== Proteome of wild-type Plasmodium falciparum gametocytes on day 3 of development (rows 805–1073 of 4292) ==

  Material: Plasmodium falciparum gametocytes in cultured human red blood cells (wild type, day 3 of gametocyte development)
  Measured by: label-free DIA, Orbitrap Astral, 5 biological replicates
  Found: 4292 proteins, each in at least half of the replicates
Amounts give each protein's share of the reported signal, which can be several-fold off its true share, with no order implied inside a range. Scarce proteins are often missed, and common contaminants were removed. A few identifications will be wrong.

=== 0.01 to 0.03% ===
Adenosine deaminase (ADA); Flap endonuclease 1 (FEN1); Bifunctional glucose-6-phosphate 1-dehydrogenase/6-phosphogluconolactonase (GluPho); Falstatin (ICP); Inositol-3-phosphate synthase 1 (INO1); Cysteine desulfurase IscS (IscS); Lipoate--protein ligase 1 (LipL1); LSM3; T-complex protein 1 subunit eta (MAL3P3.6); Metacaspase-3 (MCA3); Merozoite surface protein 2 (MSP2); Merozoite surface protein 9 (MSP9); Uncharacterized protein PF3D7_1120000 (PF11_0207); Acidic leucine-rich nuclear phosphoprotein 32-related protein (PF14_0257); Erythrocyte binding antigen-181 (PF3D7_0102500); Asparagine-rich antigen Pfa35-2 (PF3D7_0105700); Cyclin-dependent kinases regulatory subunit (PF3D7_0105800); V-type proton ATPase subunit C (PF3D7_0106100); DNA-directed RNA polymerase II subunit RPB9, putative (PF3D7_0110400); General transcription factor TFIIB (PF3D7_0110800); Uncharacterized protein (PF3D7_0111400); Erythrocyte membrane protein 3 (PF3D7_0201900).
Uncharacterized protein (PF3D7_0204200); DNA-directed RNA polymerase II 16 kDa subunit, putative (PF3D7_0205500); KRR1 small subunit processome component (PF3D7_0208200); Ras-related protein Rab-5A (PF3D7_0211200); Eukaryotic peptide chain release factor subunit 1 (PF3D7_0212300); Uncharacterized protein (PF3D7_0212400); Protein SIS1 (PF3D7_0213100); Uncharacterized protein (PF3D7_0214700); Vacuolar protein sorting-associated protein 45 (PF3D7_0216400); Spindle pole body protein, putative (PF3D7_0303500); EH domain-containing protein (PF3D7_0304200); Pre-mRNA-processing factor 19 (PF3D7_0308600); Splicing factor 3B subunit 1, putative (PF3D7_0308900); asparagine synthase (glutamine-hydrolyzing) (PF3D7_0309500); ATP-dependent RNA helicase DHX57, putative (PF3D7_0310500); Eukaryotic translation initiation factor 3 subunit K (PF3D7_0310600.1); Dolichyl-diphosphooligosaccharide--protein glycosyltransferase subunit 1 (PF3D7_0311600); Vesicle transport v-SNARE protein, putative (PF3D7_0314100.1); RING-type E3 ubiquitin transferase (PF3D7_0314700); Uncharacterized protein (PF3D7_0314800); ABC transporter I family member 1, putative (PF3D7_0319700); Pre-mRNA splicing factor, putative (PF3D7_0403200).
Pre-mRNA-splicing factor CLF1, putative (PF3D7_0403700); histidinol-phosphate transaminase (PF3D7_0405700); U4/U6 small nuclear ribonucleoprotein PRP31, putative (PF3D7_0409100); Methyltransferase, putative (PF3D7_0409300); Replication protein A1, large subunit (PF3D7_0409600); Uncharacterized protein (PF3D7_0410900); Armadillo-domain containing rhoptry protein (PF3D7_0414900); RNA-binding protein, putative (PF3D7_0416000); Ran-specific GTPase-activating protein 1, putative (PF3D7_0419600); Phosphatidylinositol 4-kinase, putative (PF3D7_0419900); Uncharacterized protein (PF3D7_0422600); Uncharacterized protein (PF3D7_0501000); Protein HIRA (PF3D7_0501800); Actin-like protein, putative (PF3D7_0505200); Rhomboid-like protease (PF3D7_0506900); Pre-mRNA-processing ATP-dependent RNA helicase PRP5, putative (PF3D7_0508700); Alpha-soluble NSF attachment protein, putative (PF3D7_0509000); Stripes inner membrane complex protein, putative (PF3D7_0510300); aspartate--tRNA ligase (PF3D7_0514300); Pre-mRNA-splicing factor CWC2, putative (PF3D7_0515000); RAP protein, putative (PF3D7_0516000); Mediator of RNA polymerase II transcription subunit 17, putative (PF3D7_0520200).
Chorein N-terminal domain-containing protein (PF3D7_0522400); Cytochrome c oxidase subunit ApiCOX18, putative (PF3D7_0523300); DnaJ protein, putative (PF3D7_0523400); SNARE protein, putative (PF3D7_0530100); Plasmodium RESA N-terminal domain-containing protein (PF3D7_0601500); Zinc finger protein, putative (PF3D7_0602000); SAC3 domain-containing protein, putative (PF3D7_0602600); PF3D7_0603600; VFT protein (PF3D7_0606800); G-protein associated signal transduction protein, putative (PF3D7_0607400); Proteasome subunit alpha type-2 (PF3D7_0608500); Nucleoporin NUP637, putative (PF3D7_0609000); Rhoptry protein ROP14 (PF3D7_0613300); Nascent polypeptide-associated complex subunit alpha, putative (PF3D7_0621800); Threonylcarbamoyladenosine tRNA methylthiotransferase (PF3D7_0622200); Phosphotransferase (PF3D7_0624000); nicotinate phosphoribosyltransferase (PF3D7_0629100); Cullin-like protein, putative (PF3D7_0629800); Ribosome biogenesis protein YTM1, putative (PF3D7_0630500); Uncharacterized protein (PF3D7_0703000); Ribosomal protein L37 (PF3D7_0706400); Uncharacterized protein (PF3D7_0709500).
Uncharacterized protein (PF3D7_0710700); Uncharacterized protein (PF3D7_0711300); Uncharacterized protein (PF3D7_0714200); RNA-binding protein, putative (PF3D7_0716000); Thioredoxin-like protein (PF3D7_0717900); Prefoldin subunit 3 (PF3D7_0718500); Uncharacterized protein (PF3D7_0719400); Early transcribed membrane protein (PF3D7_0726050); Uncharacterized protein (PF3D7_0726400); Cation transporting ATPase, putative (PF3D7_0727800); IMP1-like protein, putative (PF3D7_0730400); Erythrocyte binding antigen-175 (PF3D7_0731500); Acyl-CoA synthetase (PF3D7_0731600); Uncharacterized protein (PF3D7_0801400); PF3D7_0802200; 26S proteasome regulatory subunit RPN10, putative (PF3D7_0807800); Coatomer subunit epsilon, putative (PF3D7_0808400); Protein MPODD, putative (PF3D7_0808450); Protein phosphatase PPM5, putative (PF3D7_0810300); Non-canonical E2 ubiquitin-conjugating enzyme C-terminal domain-containing protein (PF3D7_0811400); Uncharacterized protein (PF3D7_0813000); Uncharacterized protein (PF3D7_0813400).
Importin subunit beta, putative (PF3D7_0815200); High mobility group protein B2 (PF3D7_0817900); U3 small nucleolar ribonucleoprotein protein IMP4, putative (PF3D7_0818800); 2-oxoglutarate dehydrogenase E1 component (PF3D7_0820700); Apicoplast integral membrane protein, putative (PF3D7_0908100); FHA domain protein, putative (PF3D7_0909700); Exportin-7, putative (PF3D7_0910100); Selenide water dikinase, putative (PF3D7_0910400); Uncharacterized protein (PF3D7_0911800); ADP-ribosylation factor, putative (PF3D7_0920500); Uncharacterized protein (PF3D7_0924400); Splicing factor 3A subunit 3, putative (PF3D7_0924700); Fumarate hydratase (PF3D7_0927300); Cytochrome c oxidase subunit 5B, putative (PF3D7_0927800); Phosphatidylserine decarboxylase proenzyme (PF3D7_0927900); cAMP-dependent protein kinase catalytic subunit (PF3D7_0934800); Cytochrome b-c1 complex subunit 7, putative (PF3D7_1012300); Uncharacterized protein (PF3D7_1013600); FAD synthase (PF3D7_1015000); Uncharacterized protein (PF3D7_1021200); CDGSH iron-sulfur domain-containing protein, putative (PF3D7_1022900); Dynein heavy chain, putative (PF3D7_1023100).
Uncharacterized protein (PF3D7_1024500); EF-hand calcium-binding domain-containing protein, putative (PF3D7_1025000); Uncharacterized protein (PF3D7_1025500); Uncharacterized protein (PF3D7_1026000); Transcription elongation factor SPT4, putative (PF3D7_1030000); 26S proteasome regulatory subunit RPN9, putative (PF3D7_1030500); Pre-mRNA-splicing factor CEF1, putative (PF3D7_1033600); Sec1 family protein, putative (PF3D7_1034000); methionine--tRNA ligase (PF3D7_1034900); Glutamate-rich protein GLURP (PF3D7_1035300); Pv-fam-d protein (PF3D7_1102600); Early transcribed membrane protein 11.1 (PF3D7_1102700); Uncharacterized protein (PF3D7_1105300); Protein transport protein BOS1, putative (PF3D7_1111300); Uncharacterized protein (PF3D7_1117900); AP complex subunit sigma (PF3D7_1118100); Acyl-CoA-binding protein, putative (PF3D7_1119000); Uncharacterized protein (PF3D7_1121100); GPI transamidase component GPI16, putative (PF3D7_1122100); Translation elongation factor EF-1, subunit alpha, putative (PF3D7_1123400); Ribosome biogenesis regulatory protein (PF3D7_1124800); Mitochondrial import inner membrane translocase subunit TIM44, putative (PF3D7_1125400).
Multiprotein-bridging factor 1, putative (PF3D7_1128200); CCR4-NOT transcription complex subunit 2, putative (PF3D7_1128600); CST complex subunit STN1 (PF3D7_1132300); Uncharacterized protein (PF3D7_1133600); RNA (Uracil-5-)methyltransferase, putative (PF3D7_1133800); Zinc finger protein, putative (PF3D7_1134600); WD repeat-containing protein, putative (PF3D7_1138800); Histone chaperone domain-containing protein (PF3D7_1140200); 40S ribosomal protein S21 (PF3D7_1144000); Uncharacterized protein (PF3D7_1146800); Uncharacterized protein (PF3D7_1149400); Ubiquitin-conjugating enzyme E2 (PF3D7_1203900); E3 ubiquitin-protein ligase CHFR (PF3D7_1205500); U6 snRNA-associated Sm-like protein LSm7, putative (PF3D7_1209200); Transmembrane protein (PF3D7_1209700); Syntaxin, Qa-SNARE family (PF3D7_1210100); SUN domain-containing protein, putative (PF3D7_1215100); Signal recognition particle subunit SRP19 (PF3D7_1216300); Phospholipid-transporting ATPase (PF3D7_1219600); SANT domain-containing protein (PF3D7_1225200); VAC14 domain-containing protein, putative (PF3D7_1225700); WD repeat-containing protein, putative (PF3D7_1228800).
RNA helicase (PF3D7_1231600); Dihydrolipoyl dehydrogenase (PF3D7_1232200); CHCH domain-containing protein (PF3D7_1234900); CCR4-NOT transcription complex subunit 4, putative (PF3D7_1235300); Pre-mRNA-splicing factor SYF1, putative (PF3D7_1235900); Uncharacterized protein (PF3D7_1237500); Calcyclin-binding protein (PF3D7_1238100); Uncharacterized protein (PF3D7_1238500); Replication factor C subunit 4, putative (PF3D7_1241700); General stress protein FMN-binding split barrel domain-containing protein (PF3D7_1246700); Bax inhibitor 1, putative (PF3D7_1248500); THUMP domain-containing protein (PF3D7_1249100); Protein phosphatase PPM4, putative (PF3D7_1249300); ATP synthase-associated protein, putative (PF3D7_1303000); Uncharacterized protein (PF3D7_1304300); carbamoyl-phosphate synthase (ammonia) (PF3D7_1308200); AP-1 complex subunit mu-1 (PF3D7_1311400); Uncharacterized protein (PF3D7_1314000); Pinin/SDK/MemA domain-containing protein, putative (PF3D7_1314700); Uncharacterized protein (PF3D7_1315500); tRNA (guanine(26)-N(2))-dimethyltransferase (PF3D7_1319300); dihydrolipoyllysine-residue succinyltransferase (PF3D7_1320800).
Splicing factor 1 (PF3D7_1321700); Uncharacterized protein (PF3D7_1323600); Glideosome associated protein with multiple membrane spans 1 (PF3D7_1323700); Uncharacterized protein (PF3D7_1327000); ribose-phosphate diphosphokinase (PF3D7_1327800); Myosin F, putative (PF3D7_1329100); Elongation factor Tu (PF3D7_1330600); very-long-chain (3R)-3-hydroxyacyl-CoA dehydratase (PF3D7_1331600); Syntaxin, Qa-SNARE family (PF3D7_1332000); isoleucine--tRNA ligase (PF3D7_1332900); Nucleolar complex protein 2, putative (PF3D7_1340300); Inner membrane complex protein (PF3D7_1345600); Uncharacterized protein (PF3D7_1348600); Intron-binding protein aquarius, putative (PF3D7_1352700); Reactive oxygen species modulator 1, putative (PF3D7_1353700); Proteasome subunit alpha type (PF3D7_1353800); Histone-lysine N-methyltransferase, putative (PF3D7_1355300); protein-serine/threonine phosphatase (PF3D7_1355700); Mitochondrial import inner membrane translocase subunit TIM23, putative (PF3D7_1356200); Sas10 domain-containing protein, putative (PF3D7_1358100); Cytochrome c oxidase subunit 2, putative (PF3D7_1361700); Ribosome biogenesis protein MRT4, putative (PF3D7_1367600).
Glycosylphosphatidylinositol anchor attachment 1 protein, putative (PF3D7_1369000); Cytochrome c oxidase subunit ApiCOX19, putative (PF3D7_1402200); Ribosome biogenesis protein BOP1 homolog (PF3D7_1405800); t-SNARE coiled-coil homology domain-containing protein (PF3D7_1407200); Pre-mRNA-splicing factor 38B, putative (PF3D7_1407300); Uncharacterized protein (PF3D7_1413300); Nrap protein domain-containing protein (PF3D7_1422400); RING-type E3 ubiquitin transferase (PF3D7_1422500); Protein HGH1 N-terminal domain-containing protein (PF3D7_1425900); t-SNARE coiled-coil homology domain-containing protein (PF3D7_1427300); Uncharacterized protein (PF3D7_1428000); Nucleolar protein 10 (PF3D7_1433000); CCR4-associated factor 16, putative (PF3D7_1434000); Midasin (PF3D7_1434500); PF3D7_1442300; Heat shock protein 90, putative (PF3D7_1443900); ATP-dependent RNA helicase (PF3D7_1445200); Glutaminyl-peptide cyclotransferase, putative (PF3D7_1446900); Phospholipid/glycerol acyltransferase domain-containing protein (PF3D7_1447700); SNARE protein, putative (PF3D7_1448600); Uncharacterized protein (PF3D7_1448900); Pre-mRNA-splicing factor CWF18, putative (PF3D7_1451500).
Gamma-tubulin complex component, putative (PF3D7_1453400); HSP90 co-chaperone p23 (PF3D7_1453700); MA3 domain-containing protein, putative (PF3D7_1457300); RNA helicase (PF3D7_1459000); ENTH domain-containing protein (PF3D7_1459600); FYVE and coiled-coil domain-containing protein (PF3D7_1460100); U3 small nucleolar ribonucleoprotein protein IMP3, putative (PF3D7_1461200); Splicing factor 3B subunit 2, putative (PF3D7_1461600); EF-hand calcium-binding domain-containing protein, putative (PF3D7_1463900); Cytochrome c oxidase subunit ApiCOX25, putative (PF3D7_1465000); Early gametocyte enriched phosphoprotein EGXP (PF3D7_1466200); 60S ribosome subunit biogenesis protein NIP7 homolog (PF3D7_1466700); SNARE protein (PF3D7_1469100); Nucleoside transporter 3, putative (PF3D7_1469400); Dihydroorotase, putative (PF3D7_1472900); Uncharacterized protein (PF3D7_1474400); Splicing factor 3A subunit 1, putative (PF3D7_1474500); Uncharacterized protein (PF3D7_1475100); Protein PFC0760c (PFC0760c); Probable prefoldin subunit 6 (PFD6); MATH and LRR domain-containing protein PFE0570w (PFE0570w); Protein transport protein SEC23 (pfsec23).
Peroxiredoxin (prx); EMP1 trafficking protein-7 (PTP7); Serine-repeat antigen protein 5 (SERA5); Serine hydroxymethyltransferase (SHMT); Translationally-controlled tumor protein homolog (TCTP).